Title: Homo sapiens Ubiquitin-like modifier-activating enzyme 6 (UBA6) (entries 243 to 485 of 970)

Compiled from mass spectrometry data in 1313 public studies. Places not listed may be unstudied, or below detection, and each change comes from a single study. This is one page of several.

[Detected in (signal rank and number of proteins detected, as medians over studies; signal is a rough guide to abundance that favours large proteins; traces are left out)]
activated CD4+ T cells | no. 740 of 3400 (1 study)
MIA PaCa-2 cells | no. 910 of 5200 (11 studies, middle half 800 to 2000)
293T cells | no. 930 of 5400 (2 studies, 760 to 1100)
HL-60 cells | no. 860 of 4600 (6 studies, 580 to 2700)
WM239A cells | no. 1100 of 7200 (1 study)
MDA-MB-231 cells | no. 860 of 4500 (37 studies, middle half 550 to 1100)
blood outgrowth endothelial cells | no. 1200 of 8300 (1 study)
medulloblastoma tumor | no. 1200 of 8300 (1 study)
granulosa cells | no. 830 of 4000 (4 studies, 500 to 1300)
SK-OV-3 cells | no. 860 of 4400 (4 studies, 370 to 950)
NCI-H660 cells | no. 1300 of 9500 (1 study)
kidney tubulointerstitium | no. 1100 of 6800 (1 study)
iPSC-derived cardiac cells | no. 1100 of 6800 (1 study)
LS180 cells | no. 1400 of 11000 (1 study)
skin organoid epidermis | no. 1100 of 7100 (1 study)
cholangiocytes | no. 1100 of 7500 (1 study)
HSB-2 cells | no. 760 of 3300 (1 study)
pancreatic stellate cells | no. 700 of 2800 (2 studies, 490 to 900)
differentiated neural progenitor cells | no. 1000 of 5900 (1 study)
OCI-AML5 cells | no. 1000 of 5900 (1 study)
DU145 cells | no. 1000 of 6200 (2 studies, 940 to 1200)
HCT116 cells | no. 950 of 5100 (34 studies, middle half 740 to 1100)
3D bone model | no. 770 of 3300 (1 study)
low-density neutrophils | no. 760 of 3200 (1 study)
melanoma | no. 1100 of 7300 (3 studies, 610 to 2800)
lung endothelial cells | no. 1200 of 8500 (1 study)
H292 cells | no. 550 of 1700 (1 study)
LNCaP cells | no. 1000 of 6000 (7 studies, 790 to 1600)
midbrain organoids | no. 890 of 4400 (2 studies, 800 to 980)
ARPE-19 cells | no. 1100 of 6600 (2 studies, 700 to 1500)
colorectal cancer organoids | no. 1100 of 6200 (3 studies, 520 to 1100)
OCI-AML2 cells | no. 980 of 5200 (2 studies, 880 to 1100)
cardiac endothelial cells | no. 1200 of 8400 (1 study)
cultured cancer cells | no. 1200 of 8300 (1 study)
OVCAR-8 cells | no. 1100 of 6000 (3 studies, 530 to 1200)
A549-ACE2 cells | no. 1000 of 5700 (3 studies, 940 to 1900)
brain endothelial cells | no. 1300 of 8500 (1 study)
AGS cells | no. 990 of 5300 (3 studies, 990 to 1200)
SCC61 cells | no. 790 of 3300 (1 study)
kidney endothelial cells | no. 1300 of 8500 (1 study)
iPSC-derived dopaminergic neurons | no. 1300 of 8800 (1 study)
liver endothelial cells | no. 1300 of 8400 (1 study)
brain microvascular endothelial cells | no. 970 of 4900 (5 studies, 910 to 1400)
H226 cells | no. 780 of 3100 (1 study)
peripheral blood leukocytes | no. 890 of 4100 (1 study)
BT-20 cells | no. 1100 of 6000 (2 studies, 840 to 1300)
blood neutrophils | no. 870 of 3800 (9 studies, middle half 720 to 920)
vertebra bone marrow | no. 1000 of 5400 (1 study)
WPMY-1 cells | no. 780 of 3100 (1 study)
ERα-CALUX cells | no. 970 of 4700 (1 study)
choroid plexus organoids | no. 1100 of 6300 (1 study)
NIH:OVCAR-3 cells | no. 990 of 4900 (1 study)
CHME3 cells | no. 870 of 3800 (1 study)
SUP-T1 cells | no. 790 of 3100 (1 study)
RPE1 cells | no. 870 of 3800 (4 studies, 690 to 1000)
LM3 cells | no. 1000 of 5300 (1 study)
NCI-H292 cells | no. 640 of 2000 (1 study)
chronic lymphocytic leukemia cells | no. 870 of 3800 (3 studies, 450 to 990)
regulatory T cells | no. 790 of 3100 (1 study)
A549 cells (Homo sapiens with Influenza A virus) | no. 1200 of 7100 (4 studies, 860 to 1700)
induced neurons | no. 1100 of 5900 (5 studies, 870 to 2300)
BT40 cells | no. 970 of 4600 (1 study)
H1792 cells | no. 770 of 2900 (1 study)
HT-29 cells | no. 1200 of 7100 (6 studies, 390 to 2200)
KURAMOCHI cells | no. 1000 of 5100 (1 study)
iPSC-derived midbrain progenitor cells | no. 1200 of 6700 (1 study)
PC-3 and PC-3M cells | no. 740 of 2600 (1 study)
OCI-AML3 cells | no. 950 of 4300 (3 studies, 750 to 1500)
A549 cells | no. 1100 of 6200 (29 studies, middle half 910 to 1500)
MM.1S cells | no. 1100 of 5600 (8 studies, middle half 940 to 1200)
aortic endothelial cells | no. 1100 of 6100 (2 studies, 850 to 1400)
AML blasts | no. 1100 of 5800 (2 studies, 930 to 1300)
OV81.2 cells | no. 1200 of 7200 (1 study)
MOLT-16 cells | no. 840 of 3400 (1 study)
RD cells | no. 1300 of 7700 (2 studies, 1200 to 1400)
H460 cells | no. 1200 of 6500 (1 study)
CCRF-CEM cells | no. 880 of 3600 (1 study)
SW480 cells | no. 1200 of 6500 (9 studies, middle half 900 to 1700)
SW620 cells | no. 1000 of 5000 (6 studies, 720 to 1400)
MOLM-13 cells | no. 1100 of 5800 (3 studies, 860 to 1500)
THP-1 macrophages | no. 1000 of 4800 (8 studies, middle half 690 to 1300)
glioblastoma tumor | no. 820 of 3100 (1 study)
A549 cells (Homo sapiens with Influenza B virus) | no. 1100 of 5300 (1 study)
SeAx cells | no. 870 of 3500 (1 study)
NB4 cells | no. 1000 of 4900 (2 studies, 970 to 1100)
HEK293T cells (Homo sapiens with Severe acute respiratory syndrome coronavirus 2) | no. 1100 of 5200 (1 study)
VCaP cells | no. 1200 of 6300 (2 studies, 720 to 1600)
lens | no. 470 of 980 (1 study)
JHOC-5 cells | no. 1200 of 6900 (2 studies, 980 to 1500)
SW480 and SW620 cells | no. 910 of 3700 (1 study)
skin-derived mast cells | no. 970 of 4100 (1 study)
H1299 cells | no. 1300 of 7300 (3 studies, 1200 to 1300)
iPSC-derived microglia | no. 1100 of 4800 (4 studies, 490 to 1200)
KG-1 cells | no. 1200 of 6000 (1 study)
UPMD2 cells | no. 860 of 3200 (1 study)
THP-1 cells | no. 1000 of 4400 (17 studies, middle half 860 to 1500)
U251 cells | no. 1100 of 5400 (3 studies, 380 to 1500)
DLD-1 cells | no. 1000 of 4200 (8 studies, middle half 730 to 1400)
A375 cells | no. 1200 of 5800 (13 studies, middle half 1000 to 1600)
SK-MEL-2 cells | no. 1300 of 6600 (1 study)
bone marrow plasma cells | no. 1100 of 4900 (2 studies, 700 to 1500)
patient-derived tumoroids | no. 1300 of 6600 (1 study)
valve interstitial cells | no. 1400 of 7600 (1 study)
iPSC-derived astrocytes | no. 1300 of 6800 (4 studies, 990 to 1700)
Huh1 cells | no. 1200 of 5900 (2 studies, 140 to 2300)
LX-2 cells | no. 1300 of 7300 (2 studies, 1100 to 1600)
ALL-SIL cells | no. 900 of 3300 (1 study)
SUIT-2.028 cells | no. 660 of 1700 (1 study)
EGI-1 cells | no. 1200 of 5800 (1 study)
liver spheroids | no. 1200 of 5900 (1 study)
neural stem cells | no. 1400 of 8400 (2 studies, 970 to 1900)
BEAS-2B cells | no. 1100 of 4400 (2 studies, 560 to 1500)
endothelial colony forming cells | no. 1500 of 8300 (1 study)
HUVEC-CS cells | no. 1200 of 5900 (1 study)
HEK293T cells | no. 1200 of 5300 (45 studies, middle half 840 to 1600)
A431/CCKBR cells | no. 950 of 3500 (1 study)
SH-SY5Y cells | no. 1400 of 7100 (15 studies, middle half 790 to 1500)
bronchial epithelial cells | no. 980 of 3700 (3 studies, 410 to 1200)
induced pluripotent stem cells | no. 1400 of 7000 (20 studies, middle half 1000 to 1900)
CD4+ T cells | no. 1200 of 5200 (4 studies, 820 to 4000)
THP-1 cells (Homo sapiens with Mycobacterium marinum) | no. 900 of 3100 (1 study)
HFF-1 cells | no. 1100 of 4700 (4 studies, 880 to 1800)
cerebral organoids | no. 1200 of 5700 (8 studies, middle half 1100 to 1400)
MEG-01 cells | no. 1400 of 7300 (2 studies)
PSN1 cells | no. 1500 of 8900 (1 study)
gingival fibroblasts (Homo sapiens with Human alphaherpesvirus 1) | no. 1200 of 5200 (1 study)
MCF10A cells | no. 1100 of 4500 (10 studies, middle half 960 to 1400)
HPDE cells | no. 820 of 2500 (1 study)
CHLA-266 cells | no. 860 of 2700 (1 study)
CD8+ T cells | no. 840 of 2600 (3 studies, 820 to 1100)
cerebral cortex | no. 1200 of 5500 (4 studies, 940 to 1400)
Ramos cells | no. 1200 of 5400 (4 studies, 630 to 1500)
SUIT-2 cells | no. 790 of 2300 (2 studies, 720 to 860)
iPSC-derived macrophages | no. 1100 of 4500 (4 studies, 930 to 1200)
esophagus | no. 1000 of 3800 (4 studies, 200 to 1700)
iPSC-derived neurons | no. 1400 of 6800 (6 studies, 960 to 1900)
A673 cells | no. 1300 of 5900 (2 studies, 850 to 1700)
A2780 cells | no. 1400 of 7300 (3 studies, 990 to 1500)
bone marrow stromal cells | no. 880 of 2800 (2 studies, 880 to 890)
WI-38 cells | no. 840 of 2500 (1 study)
astrocytes | no. 1100 of 4000 (3 studies, 670 to 1300)
kidney cortex | no. 1000 of 3600 (2 studies, 670 to 1300)
myoblasts | no. 870 of 2700 (2 studies, 710 to 1000)
foreskin fibroblasts | no. 920 of 3000 (3 studies, 510 to 1400)
NCI-H2030 cells | no. 1300 of 5600 (2 studies, 1100 to 1400)
NCM460 cells | no. 620 of 1300 (1 study)
RS4;11 cells | no. 1300 of 5800 (1 study)
P12-ICHIKAWA cells | no. 980 of 3300 (1 study)
KGN cells | no. 1100 of 4100 (3 studies, 430 to 1300)
trophectoderm stem cells | no. 930 of 3000 (1 study)
Calu-3 cells (Homo sapiens with Severe acute respiratory syndrome coronavirus 2) | no. 1500 of 7400 (4 studies, 510 to 2000)
lung | no. 1100 of 4000 (8 studies, middle half 850 to 1700)
ECRF24 cells | no. 980 of 3300 (1 study)
MFM223 and MDA-MB-231 cells | no. 1400 of 6900 (1 study)
monocytes (Homo sapiens with Zika virus) | no. 910 of 2800 (1 study)
SU.86.86 cells | no. 1500 of 7900 (1 study)
hippocampal graft (Homo sapiens with Mus musculus) | no. 1500 of 7600 (1 study)
intestinal organoid monolayers (Homo sapiens with microbial community) | no. 1400 of 6300 (1 study)
SK-MEL-147 cells | no. 1500 of 8000 (1 study)
macrophages | no. 1000 of 3600 (2 studies, 740 to 1300)
pancreatic tumor | no. 1200 of 5100 (4 studies, 820 to 1300)
U937 cells | no. 1300 of 5400 (6 studies, 860 to 2600)
HUVEC | no. 1400 of 6300 (6 studies, 490 to 1600)
HFF-1 cells (Homo sapiens with Monkeypox virus) | no. 950 of 3000 (1 study)
gastric cancer cell lines | no. 1500 of 7500 (1 study)
LNCaP AI cells | no. 1400 of 6700 (1 study)
Hs 766T cells | no. 850 of 2400 (2 studies, 840 to 860)
tumor | no. 1400 of 6200 (1 study)
Huh7 cells | no. 1500 of 7200 (11 studies, middle half 1100 to 2400)
mature monocyte-derived dendritic cells | no. 1100 of 3800 (1 study)
Caco-2 cells | no. 1200 of 4900 (6 studies, 840 to 1400)
tumor pericytes | no. 1300 of 5600 (1 study)
platelets | no. 1000 of 3500 (5 studies, 69 to 1400)
trophoblast stem cells | no. 1300 of 5200 (2 studies, 640 to 1900)
embryonic stem cells | no. 1500 of 7200 (5 studies, 570 to 2000)
T24 cells | no. 1400 of 6400 (2 studies, 1300 to 1500)
iPSC-derived cortical neurons | no. 1300 of 5500 (2 studies, 680 to 1900)
Merkel cell carcinoma xenograft tumor (Homo sapiens with Mus musculus) | no. 1800 of 11000 (1 study)
hepatic progenitor cells | no. 1000 of 3400 (1 study)
glioblastoma cells | no. 1200 of 5000 (6 studies, 310 to 1500)
metastatic pancreatic ductal adenocarcinoma tumor | no. 1500 of 7000 (1 study)
SQ20B cells | no. 1000 of 3200 (1 study)
HaCaT cells | no. 1200 of 4900 (6 studies, 290 to 2200)
breast | no. 1400 of 6600 (2 studies, 840 to 2000)
Caco-2 cells (Homo sapiens with Severe acute respiratory syndrome coronavirus 2) | no. 1300 of 5100 (4 studies, 500 to 2600)
CFPAC-1 cells | no. 830 of 2200 (2 studies, 800 to 870)
peripheral blood leukemia cells | no. 1300 of 5600 (3 studies, 1300 to 1600)
adipose tissue mast cells | no. 970 of 3000 (1 study)
iPSC-derived cardiomyocytes | no. 1400 of 6000 (7 studies, 1000 to 2700)
HAP1 cells | no. 1500 of 7000 (12 studies, middle half 1000 to 1700)
ileum | no. 1100 of 3500 (1 study)
mobilized peripheral blood CD34+ cells | no. 1600 of 8300 (1 study)
LPS141 cells | no. 1500 of 6600 (1 study)
proximal tubular epithelial cells | no. 1400 of 6400 (1 study)
umbilical cord blood | no. 840 of 2200 (1 study)
SK-N-SH cells (Homo sapiens with Japanese encephalitis virus) | no. 1000 of 3200 (1 study)
Mast97 cells | no. 1700 of 8700 (1 study)
skin mast cells | no. 980 of 2900 (1 study)
MCF7-TR cells | no. 1000 of 3100 (1 study)
telencephalic organoids | no. 1400 of 5900 (1 study)
HT-1080 cells | no. 1300 of 5000 (5 studies, 750 to 1800)
Purkinje cells | no. 1100 of 3400 (1 study)
KMS-34 cells | no. 1200 of 4700 (1 study)
K029A cells | no. 1500 of 6600 (1 study)
lung tumor | no. 1300 of 4700 (5 studies, 240 to 2400)
AML cells | no. 1400 of 6000 (3 studies, 1200 to 2800)
T cells | no. 1100 of 3700 (7 studies, 360 to 1400)
microglia | no. 1600 of 7200 (1 study)
SNU-387 cells | no. 1500 of 6300 (2 studies, 780 to 2100)
ACHN cells | no. 1100 of 3400 (1 study)
AC16 cells (Homo sapiens with Severe acute respiratory syndrome coronavirus 2) | no. 1200 of 4400 (1 study)
right atrium | no. 1300 of 5200 (2 studies, 1200 to 1400)
HPAF-II cells | no. 960 of 2700 (3 studies, 760 to 980)
circulating osteoprogenitor cells | no. 990 of 2900 (1 study)
leukemic stem/progenitor cells | no. 1600 of 7800 (1 study)
bone marrow mesenchymal stromal cells | no. 1300 of 4800 (2 studies, 760 to 1800)
iPSC-derived cardioids | no. 1300 of 4600 (1 study)
B-ALL cells | no. 800 of 1800 (1 study)
Caki-1 cells | no. 990 of 2800 (2 studies, 940 to 1000)
neuroepithelial stem cells | no. 1100 of 3200 (1 study)
HMC3 cells | no. 1700 of 8100 (2 studies, 650 to 2800)
double-positive cells | no. 1400 of 5800 (1 study)
KM12C cells | no. 1600 of 6800 (1 study)
H9 embryonic stem cells | no. 1300 of 4600 (1 study)
HepAD38 cells | no. 1300 of 4400 (1 study)
pancreatic cancer cell lines | no. 1100 of 3500 (1 study)
Panc-1 cells | no. 1400 of 5600 (8 studies, middle half 1200 to 1800)
2102Ep cells | no. 1100 of 3200 (1 study)
fibroblasts | no. 1500 of 5700 (6 studies, 310 to 2000)
KM12 cells | no. 1400 of 5500 (2 studies, 570 to 2300)
heart left ventricle | no. 1600 of 6800 (2 studies, 970 to 2200)
A431 cells | no. 1500 of 6200 (4 studies, 1100 to 3400)
bone marrow leukemic blasts | no. 900 of 2200 (1 study)
skin tumor | no. 1600 of 6500 (1 study)
astrocytes (Homo sapiens with Severe acute respiratory syndrome coronavirus 2) | no. 1400 of 5600 (1 study)
A375R cells | no. 1500 of 5600 (1 study)
ocular surface | no. 780 of 1600 (1 study)
SK-N-SH cells (Homo sapiens with West Nile virus) | no. 1100 of 3200 (1 study)
left atrium | no. 1400 of 5300 (1 study)
CD8+ T cell clones | no. 1000 of 2800 (1 study)
monocyte-derived mature dendritic cells | no. 1200 of 3900 (1 study)
MCF-7 cells | no. 1400 of 4800 (28 studies, middle half 860 to 1700)
neurons | no. 1500 of 5800 (1 study)